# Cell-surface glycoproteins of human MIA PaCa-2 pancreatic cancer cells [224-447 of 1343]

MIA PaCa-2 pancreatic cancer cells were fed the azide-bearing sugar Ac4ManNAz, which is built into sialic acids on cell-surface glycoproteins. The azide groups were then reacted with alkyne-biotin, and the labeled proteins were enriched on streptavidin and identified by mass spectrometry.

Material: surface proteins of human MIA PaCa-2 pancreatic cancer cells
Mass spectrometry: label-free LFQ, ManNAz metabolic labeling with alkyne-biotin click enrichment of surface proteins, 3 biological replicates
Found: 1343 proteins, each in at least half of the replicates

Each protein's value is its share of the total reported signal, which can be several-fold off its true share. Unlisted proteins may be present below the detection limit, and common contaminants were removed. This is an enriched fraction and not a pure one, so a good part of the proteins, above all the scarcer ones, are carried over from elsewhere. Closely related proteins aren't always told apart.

LRP1: 0.039%, annotated in: cell membrane and membrane; ATP2B4: 0.039%, annotated in: cell membrane and cell projection; RPL26: 0.038%, annotated in: cytoplasm; IL17RA: 0.038%, annotated in: cell membrane and secreted; SLC25A1: 0.038%, annotated in: mitochondrion; KRT18: 0.038%, annotated in: nucleus and cytoplasm; ATP2A2: 0.037%, annotated in: endoplasmic reticulum and sarcoplasmic reticulum membrane; RPS10: 0.037%, annotated in: cytoplasm and nucleus; TNPO1: 0.037%, annotated in: cytoplasm and nucleus; EIF4A1/EIF4A2: 0.036%, annotated in: cytoplasm and perinuclear region; COL18A1: 0.036%, annotated in: secreted and extracellular space; SLC1A4: 0.036%, annotated in: membrane and melanosome; SLC25A13: 0.036%, annotated in: mitochondrion; MTHFD1: 0.036%, annotated in: cytoplasm; LRP8: 0.036%, annotated in: cell membrane and secreted; SLC5A3: 0.035%, annotated in: apical cell membrane and basolateral cell membrane; RPS3A: 0.035%, annotated in: cytoplasm and nucleus; TFB2M: 0.035%, annotated in: mitochondrion; BTN2A1: 0.035%, annotated in: membrane; RPS27: 0.035%, annotated in: cytoplasm and nucleus; DCBLD1: 0.034%, annotated in: membrane; CELSR1: 0.034%, annotated in: cell membrane; CADM2: 0.034%, annotated in: cell membrane and synapse; ADAM10: 0.033%, annotated in: cell membrane and Golgi; M6PR: 0.033%, annotated in: lysosome; ESYT2: 0.033%, annotated in: cell membrane and endoplasmic reticulum; MICA: 0.033%, annotated in: cell membrane and cytoplasm; HSPD1: 0.032%, annotated in: mitochondrion; SLC25A25: 0.032%, annotated in: mitochondrion; RPL24: 0.031%, annotated in: cytoplasm.
CSF1: 0.031%, annotated in: cell membrane and secreted; RPN1: 0.031%, annotated in: endoplasmic reticulum and melanosome; SLC6A8: 0.031%, annotated in: cell membrane and apical cell membrane; PKM: 0.03%, annotated in: cytoplasm and nucleus; SLC52A2: 0.03%, annotated in: cell membrane; SEMA4C: 0.03%, annotated in: postsynaptic density membrane and cytoplasmic vesicle; NOTCH1: 0.03%, annotated in: cell membrane and late endosome membrane; ACSL1: 0.03%, annotated in: mitochondrion and peroxisome; UBE3C: 0.03%; RPL29: 0.03%, annotated in: cytoplasm; CDK1: 0.029%, annotated in: nucleus and cytoplasm; RPS20: 0.028%, annotated in: cytoplasm; SERPINH1: 0.028%, annotated in: endoplasmic reticulum; RPL27: 0.028%, annotated in: cytoplasm and cytosol; TPBG: 0.028%, annotated in: cell membrane; COL1A2: 0.028%, annotated in: secreted and extracellular space; TGOLN2: 0.027%, annotated in: cell membrane and Golgi; IFNGR1: 0.027%, annotated in: cell membrane; ATRN: 0.027%, annotated in: cell membrane and secreted; ANTXR1: 0.027%, annotated in: cell membrane and cell projection; RPS28: 0.026%, annotated in: cytoplasm and cytosol; CD320: 0.026%, annotated in: cell membrane; MBNL1: 0.026%, annotated in: nucleus and cytoplasm; MBOAT7: 0.026%, annotated in: endoplasmic reticulum; FAM171A1: 0.026%, annotated in: cell membrane; TNFRSF6B: 0.026%, annotated in: secreted; ABCC5: 0.026%, annotated in: basolateral cell membrane and Golgi; HSPA9: 0.026%, annotated in: mitochondrion and nucleus; RPS29: 0.025%, annotated in: cytoplasm and cytosol; AGK: 0.025%, annotated in: mitochondrion.
PEX11B: 0.025%, annotated in: peroxisome; SIRPA: 0.025%, annotated in: membrane; HNRNPM: 0.025%, annotated in: nucleus and nucleolus; PCBP2: 0.025%, annotated in: nucleus and cytoplasm; RPL21: 0.025%, annotated in: cytoplasm and cytosol; CCT4: 0.025%, annotated in: cytoplasm and melanosome; IL10RB: 0.024%, annotated in: membrane; RNF213: 0.024%, annotated in: cytoplasm and cytosol; ORAI1: 0.024%, annotated in: cell membrane and basolateral cell membrane; NPEPPS: 0.024%, annotated in: cytoplasm and cytosol; EBP: 0.024%, annotated in: endoplasmic reticulum and nucleus; IL6ST: 0.024%, annotated in: cell membrane and secreted; SLC7A6: 0.024%, annotated in: cell membrane; NOTCH2: 0.023%, annotated in: cell membrane and nucleus; FLVCR1: 0.023%, annotated in: cell membrane and mitochondrion; SEMA4B: 0.023%, annotated in: membrane; RPS11: 0.023%, annotated in: cytoplasm and nucleus; SDC4: 0.023%, annotated in: membrane and secreted; UBR4: 0.023%, annotated in: cytoplasm and cytoskeleton; SEC61A1: 0.023%, annotated in: endoplasmic reticulum; IPO5: 0.022%, annotated in: cytoplasm and nucleus; TGFBR3: 0.022%, annotated in: cell membrane and secreted; RPS19: 0.022%, annotated in: cytoplasm and nucleus; LRP6: 0.022%, annotated in: cell membrane and endoplasmic reticulum; STT3A: 0.022%, annotated in: endoplasmic reticulum; GNAI3: 0.022%, annotated in: cytoplasm and cell membrane; SQOR: 0.021%, annotated in: mitochondrion; TMEM132A: 0.021%, annotated in: Golgi and endoplasmic reticulum; SYPL1: 0.021%; MET: 0.021%, annotated in: membrane and secreted.
DDX39A/DDX39B: 0.021%, annotated in: nucleus and cytoplasm; SURF4: 0.021%, annotated in: endoplasmic reticulum and Golgi; JAG1: 0.021%, annotated in: membrane and cell membrane; EREG: 0.021%, annotated in: secreted and extracellular space; CNNM3: 0.021%, annotated in: cell membrane; PALS2: 0.021%, annotated in: membrane; ACOT9: 0.02%, annotated in: mitochondrion; RPS14: 0.02%, annotated in: cytoplasm and nucleus; VLDLR: 0.02%, annotated in: cell membrane and membrane; H1-10: 0.02%, annotated in: nucleus and chromosome; RPL10: 0.02%, annotated in: cytoplasm; SLC25A11: 0.02%, annotated in: mitochondrion; SLC25A4: 0.02%, annotated in: mitochondrion and membrane; LRPPRC: 0.02%, annotated in: mitochondrion and nucleus; RPN2: 0.019%, annotated in: endoplasmic reticulum; RPL23: 0.019%, annotated in: cytoplasm; CADM4: 0.019%, annotated in: membrane; EEF1G: 0.019%; ICAM5: 0.019%, annotated in: membrane; RPS24: 0.019%, annotated in: cytoplasm and nucleus; TSPAN9: 0.019%, annotated in: membrane; CEMIP2: 0.019%, annotated in: cell membrane; KDELR2: 0.019%, annotated in: endoplasmic reticulum and Golgi; CSRP1: 0.019%, annotated in: nucleus; CTNND1: 0.019%, annotated in: cell junction and adherens junction; DCBLD2: 0.018%, annotated in: membrane; OSMR: 0.018%, annotated in: membrane; GARS1: 0.018%, annotated in: cytoplasm and cell projection; TMEM87A: 0.018%, annotated in: cell membrane and Golgi; ARF4: 0.018%, annotated in: Golgi and membrane.
PYGB: 0.018%; NECTIN1: 0.018%, annotated in: cell membrane and cell junction; TUBB4A: 0.018%, annotated in: cytoplasm and cytoskeleton; MTCH2: 0.018%, annotated in: mitochondrion; TFPI: 0.018%, annotated in: secreted and microsome membrane; MTOR: 0.018%, annotated in: lysosome and endoplasmic reticulum; LRFN1: 0.018%, annotated in: membrane and synapse; RARS2: 0.018%, annotated in: mitochondrion; PCNA: 0.018%, annotated in: nucleus; LRRC8E: 0.017%, annotated in: cell membrane and endoplasmic reticulum; TMEM30A: 0.017%, annotated in: membrane and cell membrane; TNFRSF10D: 0.017%, annotated in: membrane; MICB: 0.017%, annotated in: cell membrane; MTCH1: 0.017%, annotated in: mitochondrion; ADAMTS4: 0.017%, annotated in: secreted and extracellular space; CRIM1: 0.017%, annotated in: secreted and cell membrane; CBARP: 0.017%, annotated in: cytoplasmic vesicle and secretory vesicle; AREG: 0.017%, annotated in: membrane; TMEM97: 0.017%, annotated in: rough endoplasmic reticulum membrane and nucleus; SYMPK: 0.017%, annotated in: cytoplasm and cytoskeleton; EFNB2: 0.017%, annotated in: cell membrane and cell junction; TNPO3: 0.017%, annotated in: nucleus and cytoplasm; ZC3HAV1L: 0.016%; MAP2K2: 0.016%, annotated in: cytoplasm and membrane; FASTKD2: 0.016%, annotated in: mitochondrion; IFNAR1: 0.016%, annotated in: cell membrane and late endosome; ANXA1: 0.016%, annotated in: nucleus and cytoplasm; ELOVL1: 0.016%, annotated in: endoplasmic reticulum; SRP54: 0.016%, annotated in: nucleus and cytoplasm; XPOT: 0.015%, annotated in: nucleus and cytoplasm.
IL13RA1: 0.015%, annotated in: membrane; PLPP1: 0.015%, annotated in: cell membrane and apical cell membrane; PCCA: 0.015%, annotated in: mitochondrion; LAMP1: 0.015%, annotated in: lysosome and endosome membrane; PANX1: 0.015%, annotated in: cell membrane and endoplasmic reticulum; EIF5B: 0.015%, annotated in: cytoplasm; TNFRSF10A: 0.015%, annotated in: cell membrane and membrane raft; ULBP3: 0.015%, annotated in: cell membrane; DHCR7: 0.015%, annotated in: endoplasmic reticulum; NCR3LG1: 0.015%, annotated in: cell membrane; ASNS: 0.015%; MYOF: 0.015%, annotated in: cell membrane and nucleus; CCT7: 0.015%, annotated in: cytoplasm; RPL4: 0.014%, annotated in: cytoplasm; RPS23: 0.014%, annotated in: cytoplasm and cytosol; PDLIM7: 0.014%, annotated in: cytoplasm and cytoskeleton; RPL37A: 0.014%, annotated in: cytoplasm; VIM: 0.014%, annotated in: cytoplasm and cytoskeleton; CD22: 0.014%, annotated in: cell membrane; RPL17: 0.014%, annotated in: cytoplasm; RNF149: 0.014%, annotated in: membrane; TNFRSF1A: 0.014%, annotated in: cell membrane and Golgi; OPA1: 0.014%, annotated in: mitochondrion; NTPCR: 0.014%; TIMM44: 0.014%, annotated in: mitochondrion; ITFG1: 0.014%, annotated in: secreted and membrane; PTX3: 0.014%, annotated in: secreted; GPAT3: 0.014%, annotated in: endoplasmic reticulum; NCOA3: 0.014%, annotated in: cytoplasm and nucleus; HACD2: 0.014%, annotated in: endoplasmic reticulum.
XPO5: 0.013%, annotated in: nucleus and cytoplasm; HACD3: 0.013%, annotated in: endoplasmic reticulum; ANLN: 0.013%, annotated in: nucleus and cytoplasm; VPS4A: 0.013%, annotated in: late endosome membrane and midbody; TTYH3: 0.013%, annotated in: cell membrane; MT-ATP8: 0.013%, annotated in: mitochondrion; TSPAN15: 0.013%, annotated in: cell membrane and late endosome membrane; ADAM9: 0.013%, annotated in: cell membrane and secreted; SLC35B2: 0.013%, annotated in: Golgi; RER1: 0.013%, annotated in: Golgi; SOAT1: 0.013%, annotated in: endoplasmic reticulum; UMPS: 0.013%; ATP5MK: 0.013%, annotated in: mitochondrion; MCM7: 0.013%, annotated in: nucleus and chromosome; TSPO: 0.013%, annotated in: mitochondrion; SDC3: 0.013%, annotated in: cell membrane; SERINC3: 0.012%, annotated in: cell membrane and Golgi; SEZ6L2: 0.012%, annotated in: cell membrane and endoplasmic reticulum; DISP2: 0.012%, annotated in: membrane; BZW1: 0.012%; BMPR2: 0.012%, annotated in: cell membrane; TM9SF3: 0.012%, annotated in: membrane; SLC26A2: 0.012%, annotated in: cell membrane and apical cell membrane; GCLM: 0.012%; CXADR: 0.012%, annotated in: cell membrane and basolateral cell membrane; IGSF8: 0.012%, annotated in: cell membrane; RPL11: 0.012%, annotated in: nucleus and nucleolus; CLPX: 0.012%, annotated in: mitochondrion; UQCRQ: 0.012%, annotated in: mitochondrion; TMEM177: 0.012%, annotated in: mitochondrion.
COX15: 0.012%, annotated in: mitochondrion; XPO7: 0.011%, annotated in: cytoplasm and nucleus; F2R: 0.011%, annotated in: cell membrane; MICOS13: 0.011%, annotated in: mitochondrion; IRAK1: 0.011%, annotated in: cytoplasm and nucleus; SCRIB: 0.011%, annotated in: cell membrane and cell junction; BZW2: 0.011%, annotated in: cytoplasm; L2HGDH: 0.011%, annotated in: mitochondrion; TRIM28: 0.011%, annotated in: nucleus; S100A6: 0.011%, annotated in: nucleus and cytoplasm; FZD6: 0.011%, annotated in: membrane and cell membrane; RPS7: 0.011%, annotated in: cytoplasm and cytoskeleton; SRP72: 0.011%, annotated in: cytoplasm and endoplasmic reticulum; DNAAF5: 0.011%, annotated in: cytoplasm and dynein axonemal particle.